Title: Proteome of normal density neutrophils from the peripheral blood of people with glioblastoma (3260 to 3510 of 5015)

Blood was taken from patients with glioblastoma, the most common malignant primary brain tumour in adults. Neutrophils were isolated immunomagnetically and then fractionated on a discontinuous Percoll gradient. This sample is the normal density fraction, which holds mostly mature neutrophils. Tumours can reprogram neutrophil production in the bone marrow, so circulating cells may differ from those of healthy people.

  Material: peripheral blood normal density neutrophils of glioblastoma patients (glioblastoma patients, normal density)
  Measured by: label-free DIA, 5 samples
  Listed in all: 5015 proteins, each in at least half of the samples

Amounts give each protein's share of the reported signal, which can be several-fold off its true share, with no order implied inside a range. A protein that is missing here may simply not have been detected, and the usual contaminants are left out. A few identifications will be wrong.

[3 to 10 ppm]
{"Gene": "ABAT", "Description": "4-aminobutyrate aminotransferase, mitochondrial"}
{"Gene": "ABCD3", "Description": "ATP-binding cassette sub-family D member 3"}
{"Gene": "ABHD12", "Description": "Lysophosphatidylserine lipase ABHD12"}
{"Gene": "ABHD17B", "Description": "Alpha/beta hydrolase domain-containing protein 17B"}
{"Gene": "ACOT13", "Description": "Acyl-coenzyme A thioesterase 13"}
{"Gene": "AGPAT1", "Description": "1-acyl-sn-glycerol-3-phosphate acyltransferase alpha"}
{"Gene": "AHCYL1", "Description": "S-adenosylhomocysteine hydrolase-like protein 1"}
{"Gene": "AHNAK", "Description": "Neuroblast differentiation-associated protein AHNAK"}
{"Gene": "AIG1", "Description": "Androgen-induced gene 1 protein"}
{"Gene": "ALG10", "Description": "Dol-P-Glc:Glc(2)Man(9)GlcNAc(2)-PP-Dol alpha-1,2-glucosyltransferase"}
{"Gene": "ALG11", "Description": "GDP-Man:Man(3)GlcNAc(2)-PP-Dol alpha-1,2-mannosyltransferase"}
{"Gene": "ANKRD13D", "Description": "Ankyrin repeat domain-containing protein 13D"}
{"Gene": "APLP2", "Description": "Amyloid beta precursor like protein 2"}
{"Gene": "APPL2", "Description": "DCC-interacting protein 13-beta"}
{"Gene": "ARFGAP1", "Description": "ADP-ribosylation factor GTPase-activating protein 1"}
{"Gene": "ARFGAP2", "Description": "ADP-ribosylation factor GTPase-activating protein 2"}
{"Gene": "ARGLU1", "Description": "Arginine and glutamate-rich protein 1"}
{"Gene": "ARHGEF40", "Description": "Rho guanine nucleotide exchange factor 40"}
{"Gene": "ARIH2", "Description": "E3 ubiquitin-protein ligase ARIH2"}
{"Gene": "ARL2", "Description": "ADP-ribosylation factor-like protein 2"}
{"Gene": "ATG16L1", "Description": "Autophagy-related protein 16-1"}
{"Gene": "ATP6V0A2", "Description": "V-type proton ATPase 116 kDa subunit a 2"}
{"Gene": "ATP6V1F", "Description": "V-type proton ATPase subunit F"}
{"Gene": "ATXN2L", "Description": "Ataxin-2-like protein"}
{"Gene": "ATXN3", "Description": "Ataxin-3"}
{"Gene": "BIN3", "Description": "Bridging integrator 3"}
{"Gene": "BLOC1S2", "Description": "Biogenesis of lysosome-related organelles complex 1 subunit 2"}
{"Gene": "BORCS5", "Description": "BLOC-1-related complex subunit 5"}
{"Gene": "BRAF", "Description": "Serine/threonine-protein kinase B-raf"}
{"Gene": "BRI3", "Description": "Membrane protein BRI3"}
{"Gene": "CCDC88A", "Description": "Girdin"}
{"Gene": "CCM2", "Description": "Cerebral cavernous malformations 2 protein"}
{"Gene": "CD163", "Description": "Scavenger receptor cysteine-rich type 1 protein M130"}
{"Gene": "CD38", "Description": "ADP-ribosyl cyclase/cyclic ADP-ribose hydrolase 1"}
{"Gene": "CDC40", "Description": "Pre-mRNA-processing factor 17"}
{"Gene": "CEACAM3", "Description": "Cell adhesion molecule CEACAM3"}
{"Gene": "CENPB", "Description": "Major centromere autoantigen B"}
{"Gene": "CEP135", "Description": "Centrosomal protein of 135 kDa"}
{"Gene": "CEP250", "Description": "Centrosome-associated protein CEP250"}
{"Gene": "CEP350", "Description": "Centrosome-associated protein 350"}
{"Gene": "CEP97", "Description": "Centrosomal protein of 97 kDa"}
{"Gene": "CHERP", "Description": "Calcium homeostasis endoplasmic reticulum protein"}
{"Gene": "CHMP5", "Description": "Charged multivesicular body protein 5"}
{"Gene": "CHPT1", "Description": "Cholinephosphotransferase 1"}
{"Gene": "COMMD2", "Description": "COMM domain-containing protein 2"}
{"Gene": "COMMD4", "Description": "COMM domain-containing protein 4"}
{"Gene": "COX5A", "Description": "Cytochrome c oxidase subunit 5A, mitochondrial"}
{"Gene": "COX7A2L", "Description": "Cytochrome c oxidase subunit 7A2-like, mitochondrial"}
{"Gene": "CPVL", "Description": "Probable serine carboxypeptidase CPVL"}
{"Gene": "CSTF2T", "Description": "Cleavage stimulation factor subunit 2 tau variant"}
{"Gene": "CYP20A1", "Description": "Cytochrome P450 20A1"}
{"Gene": "DAAM2", "Description": "Disheveled-associated activator of morphogenesis 2"}
{"Gene": "DCAF11", "Description": "DDB1- and CUL4-associated factor 11"}
{"Gene": "DDX21", "Description": "Nucleolar RNA helicase 2"}
{"Gene": "DEGS1", "Description": "Sphingolipid delta(4)-desaturase DES1"}
{"Gene": "DENND1A", "Description": "DENN domain-containing protein 1A"}
{"Gene": "DGUOK", "Description": "Deoxyguanosine kinase, mitochondrial"}
{"Gene": "DHRS4", "Description": "Dehydrogenase/reductase SDR family member 4"}
{"Gene": "DMAP1", "Description": "DNA methyltransferase 1-associated protein 1"}
{"Gene": "EIF2B4", "Description": "Translation initiation factor eIF2B subunit delta"}
{"Gene": "EMSY", "Description": "BRCA2-interacting transcriptional repressor EMSY"}
{"Gene": "ERG28", "Description": "Ergosterol biosynthetic protein 28 homolog"}
{"Gene": "FAAH", "Description": "Fatty-acid amide hydrolase 1"}
{"Gene": "FBXL20", "Description": "F-box/LRR-repeat protein 20"}
{"Gene": "FBXO38", "Description": "F-box only protein 38"}
{"Gene": "FBXO7", "Description": "F-box only protein 7"}
{"Gene": "FBXW11", "Description": "F-box/WD repeat-containing protein 11"}
{"Gene": "FCGR1A", "Description": "High affinity immunoglobulin gamma Fc receptor I"}
{"Gene": "FDXR", "Description": "NADPH:adrenodoxin oxidoreductase, mitochondrial"}
{"Gene": "FHIT", "Description": "Bis(5'-adenosyl)-triphosphatase"}
{"Gene": "FIS1", "Description": "Mitochondrial fission 1 protein"}
{"Gene": "FLCN", "Description": "Folliculin"}
{"Gene": "FNDC3A", "Description": "Fibronectin type-III domain-containing protein 3A"}
{"Gene": "FNTB", "Description": "Protein farnesyltransferase subunit beta"}
{"Gene": "FXR1", "Description": "RNA-binding protein FXR1"}
{"Gene": "GALNT3", "Description": "Polypeptide N-acetylgalactosaminyltransferase 3"}
{"Gene": "GC", "Description": "Vitamin D-binding protein"}
{"Gene": "GCC1", "Description": "GRIP and coiled-coil domain-containing protein 1"}
{"Gene": "GDE1", "Description": "Glycerophosphodiester phosphodiesterase 1"}
{"Gene": "GEMIN5", "Description": "Gem-associated protein 5"}
{"Gene": "GGACT", "Description": "Gamma-glutamylaminecyclotransferase"}
{"Gene": "GLMN", "Description": "Glomulin"}
{"Gene": "GNG5", "Description": "Guanine nucleotide-binding protein G(I)/G(S)/G(O) subunit gamma-5"}
{"Gene": "GNL1", "Description": "Guanine nucleotide-binding protein-like 1"}
{"Gene": "GORASP2", "Description": "Golgi reassembly-stacking protein 2"}
{"Gene": "GPX3", "Description": "Glutathione peroxidase 3"}
{"Gene": "GRPEL1", "Description": "GrpE protein homolog 1, mitochondrial"}
{"Gene": "GTF2B", "Description": "Transcription initiation factor IIB"}
{"Gene": "GTF2F2", "Description": "General transcription factor IIF subunit 2"}
{"Gene": "HBD", "Description": "Hemoglobin subunit delta"}
{"Gene": "HDAC4", "Description": "Histone deacetylase 4"}
{"Gene": "HECA", "Description": "Headcase protein homolog"}
{"Gene": "HERC3", "Description": "Probable E3 ubiquitin-protein ligase HERC3"}
{"Gene": "HLA-H", "Description": "Putative HLA class I histocompatibility antigen, alpha chain H"}
{"Gene": "HPX", "Description": "Hemopexin"}
{"Gene": "HSP90AB2P", "Description": "Putative heat shock protein HSP 90-beta 2"}
{"Gene": "HSPA14", "Description": "Heat shock 70 kDa protein 14"}
{"Gene": "IGSF6", "Description": "Immunoglobulin superfamily member 6"}
{"Gene": "IMPACT", "Description": "Protein IMPACT"}
{"Gene": "INTS13", "Description": "Integrator complex subunit 13"}
{"Gene": "INTS14", "Description": "Integrator complex subunit 14"}
{"Gene": "INTS4", "Description": "Integrator complex subunit 4"}
{"Gene": "INTS7", "Description": "Integrator complex subunit 7"}
{"Gene": "IPO4", "Description": "Importin-4"}
{"Gene": "IRF2", "Description": "Interferon regulatory factor 2"}
{"Gene": "KAT8", "Description": "Histone acetyltransferase KAT8"}
{"Gene": "KDM2A", "Description": "Lysine-specific demethylase 2A"}
{"Gene": "KIAA2013", "Description": "Uncharacterized protein KIAA2013"}
{"Gene": "LARP7", "Description": "La-related protein 7"}
{"Gene": "LAS1L", "Description": "Ribosomal biogenesis protein LAS1L"}
{"Gene": "LGALS8", "Description": "Galectin-8"}
{"Gene": "LHPP", "Description": "Phospholysine phosphohistidine inorganic pyrophosphate phosphatase"}
{"Gene": "LIMA1", "Description": "LIM domain and actin-binding protein 1"}
{"Gene": "LPIN2", "Description": "Phosphatidate phosphatase LPIN2"}
{"Gene": "LSM1", "Description": "U6 snRNA-associated Sm-like protein LSm1"}
{"Gene": "MAD2L1", "Description": "Mitotic spindle assembly checkpoint protein MAD2A"}
{"Gene": "MAN2B2", "Description": "Epididymis-specific alpha-mannosidase"}
{"Gene": "MAP3K7", "Description": "Mitogen-activated protein kinase kinase kinase 7"}
{"Gene": "MAP4", "Description": "Microtubule-associated protein 4"}
{"Gene": "MCCC2", "Description": "Methylcrotonoyl-CoA carboxylase beta chain, mitochondrial"}
{"Gene": "MCM7", "Description": "DNA replication licensing factor MCM7"}
{"Gene": "MFN2", "Description": "Mitofusin-2"}
{"Gene": "MFSD1", "Description": "Lysosomal dipeptide transporter MFSD1"}
{"Gene": "MIEN1", "Description": "Migration and invasion enhancer 1"}
{"Gene": "MIER1", "Description": "Mesoderm induction early response protein 1"}
{"Gene": "MON1B", "Description": "Vacuolar fusion protein MON1 homolog B"}
{"Gene": "MORF4L1", "Description": "Mortality factor 4-like protein 1"}
{"Gene": "MPEG1", "Description": "Macrophage-expressed gene 1 protein"}
{"Gene": "MSRB3", "Description": "Methionine-R-sulfoxide reductase B3"}
{"Gene": "MTF2", "Description": "Metal-response element-binding transcription factor 2"}
{"Gene": "MVB12A", "Description": "Multivesicular body subunit 12A"}
{"Gene": "MZB1", "Description": "Marginal zone B- and B1-cell-specific protein"}
{"Gene": "NCBP3", "Description": "Nuclear cap-binding protein subunit 3"}
{"Gene": "NCOA7", "Description": "Nuclear receptor coactivator 7"}
{"Gene": "NDEL1", "Description": "Nuclear distribution protein nudE-like 1"}
{"Gene": "NDRG3", "Description": "Protein NDRG3"}
{"Gene": "NDUFA5", "Description": "NADH dehydrogenase [ubiquinone] 1 alpha subcomplex subunit 5"}
{"Gene": "NDUFA6", "Description": "NADH dehydrogenase [ubiquinone] 1 alpha subcomplex subunit 6"}
{"Gene": "NELFB", "Description": "Negative elongation factor B"}
{"Gene": "NFYC", "Description": "Nuclear transcription factor Y subunit gamma"}
{"Gene": "NT5C", "Description": "5'(3')-deoxyribonucleotidase, cytosolic type"}
{"Gene": "NT5DC3", "Description": "5'-nucleotidase domain-containing protein 3"}
{"Gene": "NTPCR", "Description": "Cancer-related nucleoside-triphosphatase"}
{"Gene": "NUBP2", "Description": "Cytosolic Fe-S cluster assembly factor NUBP2"}
{"Gene": "OCIAD1", "Description": "OCIA domain-containing protein 1"}
{"Gene": "OVCA2", "Description": "Esterase OVCA2"}
{"Gene": "P4HA1", "Description": "Prolyl 4-hydroxylase subunit alpha-1"}
{"Gene": "PACS2", "Description": "Phosphofurin acidic cluster sorting protein 2"}
{"Gene": "PANK2", "Description": "Pantothenate kinase 2, mitochondrial"}
{"Gene": "PAXBP1", "Description": "PAX3- and PAX7-binding protein 1"}
{"Gene": "PCMTD1", "Description": "Protein-L-isoaspartate O-methyltransferase domain-containing protein 1"}
{"Gene": "PCSK9", "Description": "Proprotein convertase subtilisin/kexin type 9"}
{"Gene": "PDE12", "Description": "2',5'-phosphodiesterase 12"}
{"Gene": "PGK2", "Description": "Phosphoglycerate kinase 2"}
{"Gene": "PHF1", "Description": "PHD finger protein 1"}
{"Gene": "PLCB3", "Description": "1-phosphatidylinositol 4,5-bisphosphate phosphodiesterase beta-3"}
{"Gene": "PMVK", "Description": "Phosphomevalonate kinase"}
{"Gene": "PNPLA6", "Description": "Patatin-like phospholipase domain-containing protein 6"}
{"Gene": "POLR2G", "Description": "DNA-directed RNA polymerase II subunit RPB7"}
{"Gene": "PPBP", "Description": "Platelet basic protein"}
{"Gene": "PPP1R10", "Description": "Serine/threonine-protein phosphatase 1 regulatory subunit 10"}
{"Gene": "PPP1R14B", "Description": "Protein phosphatase 1 regulatory subunit 14B"}
{"Gene": "PPP2R5B", "Description": "Serine/threonine-protein phosphatase 2A 56 kDa regulatory subunit beta isoform"}
{"Gene": "PRKAB1", "Description": "5'-AMP-activated protein kinase subunit beta-1"}
{"Gene": "PRRC1", "Description": "Protein PRRC1"}
{"Gene": "PRRC2C", "Description": "Protein PRRC2C"}
{"Gene": "PURB", "Description": "Transcriptional regulator protein Pur-beta"}
{"Gene": "RAB9A", "Description": "Ras-related protein Rab-9A"}
{"Gene": "RABL3", "Description": "Rab-like protein 3"}
{"Gene": "RAPGEF2", "Description": "Rap guanine nucleotide exchange factor 2"}
{"Gene": "RBM22", "Description": "Pre-mRNA-splicing factor RBM22"}
{"Gene": "RCOR3", "Description": "REST corepressor 3"}
{"Gene": "RDH14", "Description": "Retinol dehydrogenase 14"}
{"Gene": "RELCH", "Description": "RAB11-binding protein RELCH"}
{"Gene": "RETREG2", "Description": "Reticulophagy regulator 2"}
{"Gene": "RETREG3", "Description": "Reticulophagy regulator 3"}
{"Gene": "RFC3", "Description": "Replication factor C subunit 3"}
{"Gene": "RGL2", "Description": "Ral guanine nucleotide dissociation stimulator-like 2"}
{"Gene": "RGPD1/RGPD2", "Description": "RANBP2-like and GRIP domain-containing protein 1"}
{"Gene": "RILPL2", "Description": "RILP-like protein 2"}
{"Gene": "RNF167", "Description": "E3 ubiquitin-protein ligase RNF167"}
{"Gene": "RNMT", "Description": "mRNA cap guanine-N(7) methyltransferase"}
{"Gene": "RPLP2", "Description": "Large ribosomal subunit protein P2"}
{"Gene": "RPS4Y1", "Description": "Small ribosomal subunit protein eS4, Y isoform 1"}
{"Gene": "RRP12", "Description": "RRP12-like protein"}
{"Gene": "RSL1D1", "Description": "Ribosomal L1 domain-containing protein 1"}
{"Gene": "SAP130", "Description": "Histone deacetylase complex subunit SAP130"}
{"Gene": "SCLY", "Description": "Selenocysteine lyase"}
{"Gene": "SCPEP1", "Description": "Retinoid-inducible serine carboxypeptidase"}
{"Gene": "SCYL1", "Description": "N-terminal kinase-like protein"}
{"Gene": "SEMA4D", "Description": "Semaphorin-4D"}
{"Gene": "SEPHS2", "Description": "Selenide, water dikinase 2"}
{"Gene": "SERINC1", "Description": "Serine incorporator 1"}
{"Gene": "SETD3", "Description": "Actin-histidine N-methyltransferase"}
{"Gene": "SF3B6", "Description": "Splicing factor 3B subunit 6"}
{"Gene": "SH3BP2", "Description": "SH3 domain-binding protein 2"}
{"Gene": "SHKBP1", "Description": "SH3KBP1-binding protein 1"}
{"Gene": "SLA", "Description": "Src-like-adapter"}
{"Gene": "SLC38A10", "Description": "Solute carrier family 38 member 10"}
{"Gene": "SLC3A2", "Description": "Amino acid transporter heavy chain SLC3A2"}
{"Gene": "SLC4A2", "Description": "Anion exchange protein 2"}
{"Gene": "SLC8B1", "Description": "Mitochondrial sodium/calcium exchanger protein"}
{"Gene": "SMAD2", "Description": "Mothers against decapentaplegic homolog 2"}
{"Gene": "SMAP", "Description": "Small acidic protein"}
{"Gene": "SMC6", "Description": "Structural maintenance of chromosomes protein 6"}
{"Gene": "SNAP29", "Description": "Synaptosomal-associated protein 29"}
{"Gene": "SNTB2", "Description": "Beta-2-syntrophin"}
{"Gene": "SPRYD4", "Description": "SPRY domain-containing protein 4"}
{"Gene": "SRSF5", "Description": "Serine/arginine-rich splicing factor 5"}
{"Gene": "STARD3", "Description": "StAR-related lipid transfer protein 3"}
{"Gene": "STAT2", "Description": "Signal transducer and activator of transcription 2"}
{"Gene": "STK39", "Description": "STE20/SPS1-related proline-alanine-rich protein kinase"}
{"Gene": "SUDS3", "Description": "Sin3 histone deacetylase corepressor complex component SDS3"}
{"Gene": "SULT1A3/SULT1A4", "Description": "Sulfotransferase 1A3"}
{"Gene": "TAB1", "Description": "TGF-beta-activated kinase 1 and MAP3K7-binding protein 1"}
{"Gene": "TBC1D22A", "Description": "TBC1 domain family member 22A"}
{"Gene": "TBP", "Description": "TATA-box-binding protein"}
{"Gene": "TCEAL3", "Description": "Transcription elongation factor A protein-like 3"}
{"Gene": "TCOF1", "Description": "Treacle protein"}
{"Gene": "TDP1", "Description": "Tyrosyl-DNA phosphodiesterase 1"}
{"Gene": "TGFBR1", "Description": "TGF-beta receptor type-1"}
{"Gene": "THEM6", "Description": "Protein THEM6"}
{"Gene": "THUMPD3", "Description": "tRNA (guanine(6)-N(2))-methyltransferase THUMP3"}
{"Gene": "TMBIM6", "Description": "Bax inhibitor 1"}
{"Gene": "TMEM14C", "Description": "Transmembrane protein 14C"}
{"Gene": "TNFSF14", "Description": "Tumor necrosis factor ligand superfamily member 14"}
{"Gene": "TOMM40", "Description": "Mitochondrial import receptor subunit TOM40 homolog"}
{"Gene": "TOR2A", "Description": "Torsin-2A"}
{"Gene": "TPK1", "Description": "Thiamine pyrophosphokinase 1"}
{"Gene": "TRAFD1", "Description": "TRAF-type zinc finger domain-containing protein 1"}
{"Gene": "TRAPPC14", "Description": "Trafficking protein particle complex subunit 14"}
{"Gene": "TRIM33", "Description": "E3 ubiquitin-protein ligase TRIM33"}
{"Gene": "TRIM38", "Description": "E3 ubiquitin-protein ligase TRIM38"}
{"Gene": "TRIP11", "Description": "Thyroid receptor-interacting protein 11"}
{"Gene": "TRIP13", "Description": "Pachytene checkpoint protein 2 homolog"}
{"Gene": "TUBB6", "Description": "Tubulin beta-6 chain"}
{"Gene": "UBXN4", "Description": "UBX domain-containing protein 4"}
{"Gene": "USP19", "Description": "Ubiquitin carboxyl-terminal hydrolase 19"}
{"Gene": "VAPB", "Description": "Vesicle-associated membrane protein-associated protein B/C"}
{"Gene": "VPS37A", "Description": "Vacuolar protein sorting-associated protein 37A"}
{"Gene": "VRK3", "Description": "Serine/threonine-protein kinase VRK3"}
{"Gene": "WDR13", "Description": "WD repeat-containing protein 13"}
{"Gene": "YIF1B", "Description": "Protein YIF1B"}
{"Gene": "YLPM1", "Description": "YLP motif-containing protein 1"}
{"Gene": "ZDHHC18", "Description": "Palmitoyltransferase ZDHHC18"}
{"Gene": "ZDHHC20", "Description": "Palmitoyltransferase ZDHHC20"}
{"Gene": "ZFPL1", "Description": "Zinc finger protein-like 1"}
{"Gene": "ZFYVE1", "Description": "Zinc finger FYVE domain-containing protein 1"}
{"Gene": "ZMYND8", "Description": "MYND-type zinc finger-containing chromatin reader ZMYND8"}
{"Gene": "ZNF384", "Description": "Zinc finger protein 384"}
{"Gene": "ZRANB2", "Description": "Zinc finger Ran-binding domain-containing protein 2"}